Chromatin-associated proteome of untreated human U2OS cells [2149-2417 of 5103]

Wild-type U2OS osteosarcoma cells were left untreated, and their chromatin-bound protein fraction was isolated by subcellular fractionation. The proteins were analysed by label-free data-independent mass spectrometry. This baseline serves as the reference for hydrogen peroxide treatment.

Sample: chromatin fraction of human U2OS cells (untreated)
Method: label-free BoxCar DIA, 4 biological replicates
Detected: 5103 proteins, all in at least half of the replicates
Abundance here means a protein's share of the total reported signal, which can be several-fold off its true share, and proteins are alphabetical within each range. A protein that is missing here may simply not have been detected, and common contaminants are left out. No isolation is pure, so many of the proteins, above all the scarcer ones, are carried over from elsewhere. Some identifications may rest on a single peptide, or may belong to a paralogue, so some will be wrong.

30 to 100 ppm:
ABCF2 (ATP-binding cassette sub-family F member 2) [Q9UG63]
ACOT8 (Acyl-coenzyme A thioesterase 8) [O14734]; annotated in: peroxisome
ACTR1A (Alpha-centractin) [P61163]; annotated in: cytoplasm and cytoskeleton
AHCY (Adenosylhomocysteinase) [P23526]; annotated in: cytoplasm and melanosome
AK4 (Adenylate kinase 4, mitochondrial) [P27144]; annotated in: mitochondrion
ALDH16A1 (Aldehyde dehydrogenase family 16 member A1) [Q8IZ83]
ALDH3B1/ALDH3A2 (Aldehyde dehydrogenase family 3 member B1) [P43353]; annotated in: cell membrane
AMOT (Angiomotin) [Q4VCS5]; annotated in: cell junction and tight junction
ARFGAP3 (ADP-ribosylation factor GTPase-activating protein 3) [Q9NP61]; annotated in: cytoplasm and Golgi
ARHGEF2 (Rho guanine nucleotide exchange factor 2) [Q92974]; annotated in: cytoplasm and cytoskeleton
ATAD2B (ATPase family AAA domain-containing protein 2B) [Q9ULI0]; annotated in: nucleus
ATP6V1B2 (V-type proton ATPase subunit B, brain isoform) [P21281]; annotated in: apical cell membrane and melanosome
AXL (Tyrosine-protein kinase receptor UFO) [P30530]; annotated in: cell membrane
B3GNT2 (N-acetyllactosaminide beta-1,3-N-acetylglucosaminyltransferase 2) [Q9NY97]; annotated in: Golgi
BCOR (BCL-6 corepressor) [Q6W2J9]; annotated in: nucleus
BEND3 (BEN domain-containing protein 3) [Q5T5X7]; annotated in: nucleus and nucleolus
BIRC5 (Baculoviral IAP repeat-containing protein 5) [O15392]; annotated in: cytoplasm and nucleus
BRK1 (Protein BRICK1) [Q8WUW1]; annotated in: cytoplasm and cytoskeleton
BRMS1 (Breast cancer metastasis-suppressor 1) [Q9HCU9]; annotated in: nucleus and cytoplasm
CAP1 (Adenylyl cyclase-associated protein 1) [Q01518]; annotated in: cell membrane
CAPNS1 (Calpain small subunit 1) [P04632]; annotated in: cytoplasm and cell membrane
CC2D1B (Coiled-coil and C2 domain-containing protein 1B) [Q5T0F9]; annotated in: nucleus
CCDC22 (Coiled-coil domain-containing protein 22) [O60826]; annotated in: endosome and cytoplasm
CCNQ (Cyclin-Q) [Q8N1B3]
CDC42EP1 (Cdc42 effector protein 1) [Q00587]; annotated in: endomembrane system and cytoplasm
CDC45 (Cell division control protein 45 homolog) [O75419]; annotated in: nucleus and chromosome
CDKN2AIPNL (CDKN2AIP N-terminal-like protein) [Q96HQ2]
CDYL2 (Chromodomain Y-like protein 2) [Q8N8U2]; annotated in: nucleus
CHD7 (Chromodomain-helicase-DNA-binding protein 7) [Q9P2D1]; annotated in: nucleus and nucleolus
CHEK1 (Serine/threonine-protein kinase Chk1) [O14757]; annotated in: nucleus and chromosome
CLIC1 (Chloride intracellular channel protein 1) [O00299]; annotated in: nucleus and cytoplasm
COA7 (Cytochrome c oxidase assembly factor 7) [Q96BR5]; annotated in: mitochondrion
COL11A1/COL5A1 (Collagen alpha-1(XI) chain) [P12107]; annotated in: secreted and extracellular space
COX7C (Cytochrome c oxidase subunit 7C, mitochondrial) [P15954]; annotated in: mitochondrion
CTBP1 (C-terminal-binding protein 1) [Q13363]; annotated in: cytoplasm and nucleus
CTDNEP1 (CTD nuclear envelope phosphatase 1) [O95476]; annotated in: endoplasmic reticulum and nucleus
CTSB (Cathepsin B) [P07858]; annotated in: lysosome and melanosome
CTSC (Dipeptidyl peptidase 1) [P53634]; annotated in: lysosome
CYB5R1 (NADH-cytochrome b5 reductase 1) [Q9UHQ9]; annotated in: membrane
DCAF7 (DDB1- and CUL4-associated factor 7) [P61962]; annotated in: cytoplasm and nucleus
DENR (Density-regulated protein) [O43583]; annotated in: cytoplasm
DNAJC2 (DnaJ homolog subfamily C member 2) [Q99543]; annotated in: nucleus and cytoplasm
DNM1 (Dynamin-1) [Q05193]; annotated in: cell membrane and membrane
DPF3 (Zinc finger protein DPF3) [Q92784]; annotated in: nucleus
ECT2 (Protein ECT2) [Q9H8V3]; annotated in: nucleus and cytoplasm
EMC3 (ER membrane protein complex subunit 3) [Q9P0I2]; annotated in: endoplasmic reticulum
EML4 (Echinoderm microtubule-associated protein-like 4) [Q9HC35]; annotated in: cytoplasm and cytoskeleton
EPC2 (Enhancer of polycomb homolog 2) [Q52LR7]; annotated in: nucleus
EXOC3 (Exocyst complex component 3) [O60645]; annotated in: cytoplasm and perinuclear region
FADS1 (Acyl-CoA (8-3)-desaturase) [O60427]; annotated in: endoplasmic reticulum and mitochondrion
FAM120A (Constitutive coactivator of PPAR-gamma-like protein 1) [Q9NZB2]; annotated in: cytoplasm and cell membrane
FASN (Fatty acid synthase) [P49327]; annotated in: cytoplasm and melanosome
FBXL18 (F-box/LRR-repeat protein 18) [Q96ME1]
FNBP1L (Formin-binding protein 1-like) [Q5T0N5]; annotated in: cytoplasm and cytoskeleton
FRMD6 (FERM domain-containing protein 6) [Q96NE9]; annotated in: cytoplasm and cell membrane
GBA1 (Lysosomal acid glucosylceramidase) [P04062]; annotated in: lysosome
GCN1 (Stalled ribosome sensor GCN1) [Q92616]; annotated in: cytoplasm
GCSH (Glycine cleavage system H protein, mitochondrial) [P23434]; annotated in: mitochondrion
GIT1 (ARF GTPase-activating protein GIT1) [Q9Y2X7]; annotated in: cytoplasm and synapse
GIT2/GIT1 (ARF GTPase-activating protein GIT2) [Q14161]
GNA11 (Guanine nucleotide-binding protein subunit alpha-11) [P29992]; annotated in: cell membrane and cytoplasm
GNAO1 (Guanine nucleotide-binding protein G(o) subunit alpha) [P09471]; annotated in: cell membrane and membrane
GPATCH1 (G patch domain-containing protein 1) [Q9BRR8]
GPC6 (Glypican-6) [Q9Y625]; annotated in: cell membrane and secreted
GPS1 (COP9 signalosome complex subunit 1) [Q13098]; annotated in: cytoplasm and nucleus
GSPT1/GSPT2 (Eukaryotic peptide chain release factor GTP-binding subunit ERF3A) [P15170]
GSTK1 (Glutathione S-transferase kappa 1) [Q9Y2Q3]; annotated in: peroxisome
GSTP1 (Glutathione S-transferase P) [P09211]; annotated in: cytoplasm and mitochondrion
GUSB (Beta-glucuronidase) [P08236]; annotated in: lysosome
H2AC11/H2AC7/H2AC20/… (Histone H2A type 1) [P0C0S8]; annotated in: nucleus and chromosome
HARS2 (Histidine--tRNA ligase, mitochondrial) [P49590]; annotated in: mitochondrion
HEXIM1 (Protein HEXIM1) [O94992]; annotated in: nucleus and cytoplasm
HLA-A (HLA class I histocompatibility antigen, A alpha chain) [P04439]; annotated in: cell membrane and endoplasmic reticulum
HSD17B11 (Estradiol 17-beta-dehydrogenase 11) [Q8NBQ5]; annotated in: endoplasmic reticulum and lipid droplet
HSPB8 (Heat shock protein beta-8) [Q9UJY1]; annotated in: cytoplasm and nucleus
HSPBP1 (Hsp70-binding protein 1) [Q9NZL4]
IDH3A (Isocitrate dehydrogenase [NAD] subunit alpha, mitochondrial) [P50213]; annotated in: mitochondrion
KANK2 (KN motif and ankyrin repeat domain-containing protein 2) [Q63ZY3]; annotated in: cytoplasm and mitochondrion
KCTD10 (BTB/POZ domain-containing adapter for CUL3-mediated RhoA degradation protein 3) [Q9H3F6]; annotated in: nucleus
KDM1B (Lysine-specific histone demethylase 2) [Q8NB78]; annotated in: nucleus and chromosome
KDM3B (Lysine-specific demethylase 3B) [Q7LBC6]; annotated in: nucleus
KDM4A (Lysine-specific demethylase 4A) [O75164]; annotated in: nucleus
KDM5B (Lysine-specific demethylase 5B) [Q9UGL1]; annotated in: nucleus
KMT2A (Histone-lysine N-methyltransferase 2A) [Q03164]; annotated in: nucleus
L1RE1 (LINE-1 retrotransposable element ORF1 protein) [Q9UN81]; annotated in: nucleus and nucleolus
LARP4 (La-related protein 4) [Q71RC2]; annotated in: cytoplasm and stress granule
LARS2 (Leucine--tRNA ligase, mitochondrial) [Q15031]; annotated in: mitochondrion
LMAN2L (VIP36-like protein) [Q9H0V9]; annotated in: endoplasmic reticulum and Golgi
LRP1 (Prolow-density lipoprotein receptor-related protein 1) [Q07954]; annotated in: cell membrane and membrane
MAD2L1 (Mitotic spindle assembly checkpoint protein MAD2A) [Q13257]; annotated in: nucleus and chromosome
MAX (Protein max) [P61244]; annotated in: nucleus and cell projection
MCRS1 (Microspherule protein 1) [Q96EZ8]; annotated in: nucleus and nucleolus
MED16 (Mediator of RNA polymerase II transcription subunit 16) [Q9Y2X0]; annotated in: nucleus
MED22 (Mediator of RNA polymerase II transcription subunit 22) [Q15528]; annotated in: nucleus
MED24 (Mediator of RNA polymerase II transcription subunit 24) [O75448]; annotated in: nucleus
MED7 (Mediator of RNA polymerase II transcription subunit 7) [O43513]; annotated in: nucleus
MED8 (Mediator of RNA polymerase II transcription subunit 8) [Q96G25]; annotated in: nucleus
METTL14 (N(6)-adenosine-methyltransferase non-catalytic subunit METTL14) [Q9HCE5]; annotated in: nucleus
MIB1 (E3 ubiquitin-protein ligase MIB1) [Q86YT6]; annotated in: cytoplasm and cytoskeleton
MIS18A (Protein Mis18-alpha) [Q9NYP9]; annotated in: nucleus and chromosome
MMP14 (Matrix metalloproteinase-14) [P50281]; annotated in: cell membrane and melanosome
MNDA (Myeloid cell nuclear differentiation antigen) [P41218]; annotated in: nucleus and cytoplasm
MORC3 (MORC family CW-type zinc finger protein 3) [Q14149]; annotated in: nucleus and nucleoplasm
MPP2/PALS2 (MAGUK p55 subfamily member 2) [Q14168]; annotated in: cytoplasm and cytoskeleton
MRPL1 (Large ribosomal subunit protein uL1m) [Q9BYD6]; annotated in: mitochondrion
MRPL4 (Large ribosomal subunit protein uL4m) [Q9BYD3]; annotated in: mitochondrion
MRPS30 (Large ribosomal subunit protein mL65) [Q9NP92]; annotated in: mitochondrion
MSL1 (Male-specific lethal 1 homolog) [Q68DK7]; annotated in: nucleus and nucleoplasm
MTX1 (Metaxin-1) [Q13505]; annotated in: membrane and mitochondrion
NAA50 (N-alpha-acetyltransferase 50) [Q9GZZ1]; annotated in: cytoplasm and nucleus
NCOR2 (Nuclear receptor corepressor 2) [Q9Y618]; annotated in: nucleus
NCSTN (Nicastrin) [Q92542]; annotated in: membrane and cytoplasmic vesicle membrane
NDE1 (Nuclear distribution protein nudE homolog 1) [Q9NXR1]; annotated in: cytoplasm and cytoskeleton
NDUFA13 (NADH dehydrogenase [ubiquinone] 1 alpha subcomplex subunit 13) [Q9P0J0]; annotated in: mitochondrion and nucleus
NDUFV2 (NADH dehydrogenase [ubiquinone] flavoprotein 2, mitochondrial) [P19404]; annotated in: mitochondrion
NELFB (Negative elongation factor B) [Q8WX92]; annotated in: nucleus
NES (Nestin) [P48681]
NFS1 (Cysteine desulfurase) [Q9Y697]; annotated in: mitochondrion and cytoplasm
NIN/RRBP1 (Ninein) [Q8N4C6]; annotated in: cytoplasm and cytoskeleton
NIPSNAP3A (Protein NipSnap homolog 3A) [Q9UFN0]; annotated in: cytoplasm and cytosol
NLE1 (Notchless protein homolog 1) [Q9NVX2]; annotated in: nucleus and nucleolus
NME7 (Nucleoside diphosphate kinase homolog 7) [Q9Y5B8]; annotated in: cytoplasm and cytoskeleton
NUP210 (Nuclear pore membrane glycoprotein 210) [Q8TEM1]; annotated in: nucleus and nuclear pore complex
OCIAD1 (OCIA domain-containing protein 1) [Q9NX40]; annotated in: endosome
ODR4 (Protein odr-4 homolog) [Q5SWX8]; annotated in: membrane
OR4K3 (Olfactory receptor 4K3) [Q96R72]; annotated in: cell membrane
ORC1 (Origin recognition complex subunit 1) [Q13415]; annotated in: nucleus
ORC3 (Origin recognition complex subunit 3) [Q9UBD5]; annotated in: nucleus and chromosome
PAFAH1B1 (Platelet-activating factor acetylhydrolase IB subunit beta) [P43034]; annotated in: cytoplasm and cytoskeleton
PAIP1 (Polyadenylate-binding protein-interacting protein 1) [Q9H074]; annotated in: cytoplasm
PCGF1 (Polycomb group RING finger protein 1) [Q9BSM1]; annotated in: nucleus
PCYOX1 (Prenylcysteine oxidase 1) [Q9UHG3]; annotated in: lysosome
PDCD2 (Programmed cell death protein 2) [Q16342]; annotated in: nucleus
PDCD7 (Programmed cell death protein 7) [Q8N8D1]; annotated in: nucleus
PDK1/PDK2 ([Pyruvate dehydrogenase (acetyl-transferring)] kinase isozyme 1, mitochondrial) [Q15118]; annotated in: mitochondrion
PHLDB1 (Pleckstrin homology-like domain family B member 1) [Q86UU1]
PITRM1 (Presequence protease, mitochondrial) [Q5JRX3]; annotated in: mitochondrion
PKP4 (Plakophilin-4) [Q99569]; annotated in: cell junction and desmosome
PLAA (Phospholipase A-2-activating protein) [Q9Y263]; annotated in: nucleus and cytoplasm
PLD3 (5'-3' exonuclease PLD3) [Q8IV08]; annotated in: endoplasmic reticulum and lysosome
POLA1 (DNA polymerase alpha catalytic subunit) [P09884]; annotated in: nucleus and cytoplasm
POLA2 (DNA polymerase alpha subunit B) [Q14181]; annotated in: nucleus
PPP2CA (Serine/threonine-protein phosphatase 2A catalytic subunit alpha isoform) [P67775]; annotated in: cytoplasm and nucleus
PPP2R2C (Serine/threonine-protein phosphatase 2A 55 kDa regulatory subunit B gamma isoform) [Q9Y2T4]
PRDM10 (PR domain zinc finger protein 10) [Q9NQV6]; annotated in: nucleus
PRDX6 (Peroxiredoxin-6) [P30041]; annotated in: cytoplasm and lysosome
PRIM1 (DNA primase small subunit) [P49642]
PRKAR2A (cAMP-dependent protein kinase type II-alpha regulatory subunit) [P13861]; annotated in: cytoplasm and cell membrane
PRNP (Major prion protein) [P04156]; annotated in: cell membrane and Golgi
PSMB2 (Proteasome subunit beta type-2) [P49721]; annotated in: cytoplasm and nucleus
PSMC6 (26S proteasome regulatory subunit 10B) [P62333]; annotated in: cytoplasm and nucleus
PSMD1 (26S proteasome non-ATPase regulatory subunit 1) [Q99460]
PTP4A1 (Protein tyrosine phosphatase type IVA 1) [Q93096]; annotated in: cell membrane and early endosome
PURA (Transcriptional activator protein Pur-alpha) [Q00577]; annotated in: nucleus
RAB8B (Ras-related protein Rab-8B) [Q92930]; annotated in: cell membrane and cytoplasmic vesicle
REXO4 (RNA exonuclease 4) [Q9GZR2]; annotated in: nucleus and nucleolus
RFX1 (MHC class II regulatory factor RFX1) [P22670]; annotated in: nucleus
RHOA (Transforming protein RhoA) [P61586]; annotated in: cell membrane and cytoplasm
RPF2 (Ribosome production factor 2 homolog) [Q9H7B2]; annotated in: nucleus and nucleolus
RPL30 (Large ribosomal subunit protein eL30) [P62888]; annotated in: cytoplasm
RPL37A (Large ribosomal subunit protein eL43) [P61513]; annotated in: cytoplasm
RPP14 (Ribonuclease P protein subunit p14) [O95059]; annotated in: nucleus and nucleolus
SAMM50 (Sorting and assembly machinery component 50 homolog) [Q9Y512]; annotated in: mitochondrion and cytoplasm
SAP130 (Histone deacetylase complex subunit SAP130) [Q9H0E3]; annotated in: nucleus
SARNP (SAP domain-containing ribonucleoprotein) [P82979]; annotated in: nucleus
SEC24B (Protein transport protein Sec24B) [O95487]; annotated in: cytoplasmic vesicle and copii-coated vesicle membrane
SENP1 (Sentrin-specific protease 1) [Q9P0U3]; annotated in: nucleus and cytoplasm
SIRT6 (NAD-dependent protein deacylase sirtuin-6) [Q8N6T7]; annotated in: nucleus and chromosome
SLX9 (Ribosome biogenesis protein SLX9 homolog) [Q9NSI2]; annotated in: nucleus and nucleolus
SNX27 (Sorting nexin-27) [Q96L92]; annotated in: early endosome membrane and cytoplasm
SNX8 (Sorting nexin-8) [Q9Y5X2]; annotated in: early endosome membrane
SPOP (Speckle-type POZ protein) [O43791]; annotated in: nucleus and cytoplasm
SRSF11 (Serine/arginine-rich splicing factor 11) [Q05519]; annotated in: nucleus
SS18 (Protein SSXT) [Q15532]; annotated in: nucleus
STK4/STK3 (Serine/threonine-protein kinase 4) [Q13043]; annotated in: cytoplasm and nucleus
STOML2 (Stomatin-like protein 2, mitochondrial) [Q9UJZ1]; annotated in: cell membrane and mitochondrion
STRN (Striatin) [O43815]; annotated in: cytoplasm and membrane
STX5 (Syntaxin-5) [Q13190]; annotated in: endoplasmic reticulum and Golgi
SUB1 (Activated RNA polymerase II transcriptional coactivator p15) [P53999]; annotated in: nucleus
TAOK1/TAOK3 (Serine/threonine-protein kinase TAO1) [Q7L7X3]; annotated in: cytoplasm
TCF25 (Ribosome quality control complex subunit TCF25) [Q9BQ70]; annotated in: nucleus and cytoplasm
TENM4/TENM3 (Teneurin-4) [Q6N022]; annotated in: cell membrane and cell projection
THAP11 (THAP domain-containing protein 11) [Q96EK4]; annotated in: nucleus and cytoplasm
TOMM70 (Mitochondrial import receptor subunit TOM70) [O94826]; annotated in: mitochondrion
TOP1MT (DNA topoisomerase I, mitochondrial) [Q969P6]; annotated in: mitochondrion
TRIM22 (E3 ubiquitin-protein ligase TRIM22) [Q8IYM9]; annotated in: cytoplasm and nucleus
TSG101 (Tumor susceptibility gene 101 protein) [Q99816]; annotated in: cytoplasm and early endosome membrane
TSPYL1 (Testis-specific Y-encoded-like protein 1) [Q9H0U9]; annotated in: nucleus and nucleolus
TTF2 (Transcription termination factor 2) [Q9UNY4]; annotated in: cytoplasm and nucleus
TTN (Titin) [Q8WZ42]; annotated in: cytoplasm and nucleus
TWNK (Twinkle mtDNA helicase) [Q96RR1]; annotated in: mitochondrion
UBE2D1/UBE2D3/UBE2D4 (Ubiquitin-conjugating enzyme E2 D1) [P51668]; annotated in: cytoplasm
UBXN4 (UBX domain-containing protein 4) [Q92575]; annotated in: endoplasmic reticulum and nucleus
USF1 (Upstream stimulatory factor 1) [P22415]; annotated in: nucleus
USP35 (Ubiquitin carboxyl-terminal hydrolase 35) [Q9P2H5]; annotated in: cytoplasm and mitochondrion
VKORC1 (Vitamin K epoxide reductase complex subunit 1) [Q9BQB6]; annotated in: endoplasmic reticulum
VPS16 (Vacuolar protein sorting-associated protein 16 homolog) [Q9H269]; annotated in: late endosome membrane and lysosome
VPS33A (Vacuolar protein sorting-associated protein 33A) [Q96AX1]; annotated in: cytoplasmic vesicle and late endosome membrane
VPS51 (Vacuolar protein sorting-associated protein 51 homolog) [Q9UID3]; annotated in: Golgi and recycling endosome
VTA1 (Vacuolar protein sorting-associated protein VTA1 homolog) [Q9NP79]; annotated in: cytoplasm and endosome membrane
WDR6 (tRNA (34-2'-O)-methyltransferase regulator WDR6) [Q9NNW5]; annotated in: cytoplasm
WDR70 (WD repeat-containing protein 70) [Q9NW82]
WRN (Bifunctional 3'-5' exonuclease/ATP-dependent helicase WRN) [Q14191]; annotated in: nucleus and nucleolus
WTAP (Pre-mRNA-splicing regulator WTAP) [Q15007]; annotated in: nucleus and nucleoplasm
YY1 (Transcriptional repressor protein YY1) [P25490]; annotated in: nucleus
ZCRB1 (Zinc finger CCHC-type and RNA-binding motif-containing protein 1) [Q8TBF4]; annotated in: nucleus and nucleoplasm
ZNF207 (BUB3-interacting and GLEBS motif-containing protein ZNF207) [O43670]; annotated in: nucleus and chromosome
ZNF384 (Zinc finger protein 384) [Q8TF68]; annotated in: nucleus
ZNF609 (Zinc finger protein 609) [O15014]; annotated in: nucleus
ZNF865 (Zinc finger protein 865) [P0CJ78]; annotated in: nucleus

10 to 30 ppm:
ABHD12 (Lysophosphatidylserine lipase ABHD12) [Q8N2K0]; annotated in: endoplasmic reticulum
AGFG1 (Arf-GAP domain and FG repeat-containing protein 1) [P52594]; annotated in: nucleus and cytoplasmic vesicle
AGO3/AGO2/AGO1 (Protein argonaute-3) [Q9H9G7]; annotated in: cytoplasm and p-body
ATP6V1A (V-type proton ATPase catalytic subunit A) [P38606]; annotated in: cytoplasm and cytosol
ATXN2L (Ataxin-2-like protein) [Q8WWM7]; annotated in: membrane and cytoplasm
CAMK2G/CAMK2D (Calcium/calmodulin-dependent protein kinase type II subunit gamma) [Q13555]; annotated in: sarcoplasmic reticulum membrane
CDH13 (Cadherin-13) [P55290]; annotated in: cell membrane and cytoplasm
CNNM3 (Metal transporter CNNM3) [Q8NE01]; annotated in: cell membrane
DLAT (Dihydrolipoyllysine-residue acetyltransferase component of pyruvate dehydrogenase complex, mitochondrial) [P10515]; annotated in: mitochondrion
ECH1 (Delta(3,5)-Delta(2,4)-dienoyl-CoA isomerase, mitochondrial) [Q13011]; annotated in: mitochondrion and peroxisome
EMC4 (ER membrane protein complex subunit 4) [Q5J8M3]; annotated in: endoplasmic reticulum
EPC1 (Enhancer of polycomb homolog 1) [Q9H2F5]; annotated in: nucleus and cytoplasm
EPHX1 (Epoxide hydrolase 1) [P07099]; annotated in: microsome membrane and endoplasmic reticulum
ERCC1 (DNA excision repair protein ERCC-1) [P07992]; annotated in: nucleus and cytoplasm
GINS2 (DNA replication complex GINS protein PSF2) [Q9Y248]; annotated in: nucleus and chromosome
GOLGA4 (Golgin subfamily A member 4) [Q13439]; annotated in: cytoplasm and Golgi
H1-10 (Histone H1.10) [Q92522]; annotated in: nucleus and chromosome
HGS (Hepatocyte growth factor-regulated tyrosine kinase substrate) [O14964]; annotated in: cytoplasm and early endosome membrane
HSBP1 (Heat shock factor-binding protein 1) [O75506]; annotated in: nucleus
ILVBL (2-hydroxyacyl-CoA lyase 2) [A1L0T0]; annotated in: endoplasmic reticulum
INTS12 (Integrator complex subunit 12) [Q96CB8]; annotated in: nucleus
INTS15 (Integrator complex subunit 15) [Q96N11]; annotated in: nucleus and chromosome
INTS2 (Integrator complex subunit 2) [Q9H0H0]; annotated in: nucleus and cytoplasm
JMJD1C (Probable JmjC domain-containing histone demethylation protein 2C) [Q15652]; annotated in: nucleus
KLC1/KLC2 (Kinesin light chain 1) [Q07866]; annotated in: cell projection and growth cone
MACROD1 (ADP-ribose glycohydrolase MACROD1) [Q9BQ69]; annotated in: nucleus
MGME1 (Mitochondrial genome maintenance exonuclease 1) [Q9BQP7]; annotated in: mitochondrion
MIOS (GATOR2 complex protein MIOS) [Q9NXC5]; annotated in: lysosome
MKRN2 (E3 ubiquitin-protein ligase makorin-2) [Q9H000]; annotated in: cytoplasm and nucleus
MRPL18 (Large ribosomal subunit protein uL18m) [Q9H0U6]; annotated in: mitochondrion
MRPL20 (Large ribosomal subunit protein bL20m) [Q9BYC9]; annotated in: mitochondrion
MRPL41 (Large ribosomal subunit protein mL41) [Q8IXM3]; annotated in: mitochondrion
NAMPT (Nicotinamide phosphoribosyltransferase) [P43490]; annotated in: nucleus and cytoplasm
NDUFA12 (NADH dehydrogenase [ubiquinone] 1 alpha subcomplex subunit 12) [Q9UI09]; annotated in: mitochondrion
PAFAH1B3 (Platelet-activating factor acetylhydrolase IB subunit alpha1) [Q15102]; annotated in: cytoplasm
PDLIM5 (PDZ and LIM domain protein 5) [Q96HC4]; annotated in: postsynaptic density and presynapse
PEX11B (Peroxisomal membrane protein 11B) [O96011]; annotated in: peroxisome
PML (Protein PML) [P29590]; annotated in: nucleus and nucleoplasm
RAB18 (Ras-related protein Rab-18) [Q9NP72]; annotated in: endoplasmic reticulum and Golgi
RCOR1 (REST corepressor 1) [Q9UKL0]; annotated in: nucleus
RPP30 (Ribonuclease P protein subunit p30) [P78346]; annotated in: nucleus and nucleolus
SCARF2 (Scavenger receptor class F member 2) [Q96GP6]; annotated in: membrane
SDAD1 (Protein SDA1 homolog) [Q9NVU7]; annotated in: nucleus and nucleolus
SMTN (Smoothelin) [P53814]; annotated in: cytoplasm and cytoskeleton
SNRNP48 (U11/U12 small nuclear ribonucleoprotein 48 kDa protein) [Q6IEG0]; annotated in: nucleus
SP140L (Nuclear body protein SP140-like protein) [Q9H930]
SPIN2B (Spindlin-2B) [Q9BPZ2]; annotated in: nucleus
STAU2 (Double-stranded RNA-binding protein Staufen homolog 2) [Q9NUL3]; annotated in: cytoplasm and nucleus
STRN3 (Striatin-3) [Q13033]; annotated in: cytoplasm and membrane
TEFM (Transcription elongation factor, mitochondrial) [Q96QE5]; annotated in: mitochondrion
TPI1 (Triosephosphate isomerase) [P60174]; annotated in: cytoplasm
TRIM25 (E3 ubiquitin/ISG15 ligase TRIM25) [Q14258]; annotated in: cytoplasm and stress granule
TXNDC9 (Thioredoxin domain-containing protein 9) [O14530]; annotated in: cytoplasm and nucleus
UBN1 (Ubinuclein-1) [Q9NPG3]; annotated in: nucleus and nucleoplasm
UTP23 (rRNA-processing protein UTP23 homolog) [Q9BRU9]; annotated in: nucleus and nucleolus
WDHD1 (WD repeat and HMG-box DNA-binding protein 1) [O75717]; annotated in: nucleus and nucleoplasm
WDR83 (WD repeat domain-containing protein 83) [Q9BRX9]; annotated in: cytoplasm and lysosome
YTHDF2 (YTH domain-containing family protein 2) [Q9Y5A9]; annotated in: cytoplasm and cytosol
ZNF597 (Zinc finger protein 597) [Q96LX8]; annotated in: nucleus